## TNPO2 Transportin 2 in Chlorocebus sabaeus

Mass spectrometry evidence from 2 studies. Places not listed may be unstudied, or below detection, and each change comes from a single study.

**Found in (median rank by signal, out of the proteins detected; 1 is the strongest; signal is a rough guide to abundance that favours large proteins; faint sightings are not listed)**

COS-7 cells — rank 2900 of 7900 (1 study)
Vero E6 cells (Chlorocebus sabaeus with Severe acute respiratory syndrome coronavirus 2) — rank 4000 of 6100 (1 study)
Vero E6 cells — rank 4100 of 6100 (1 study)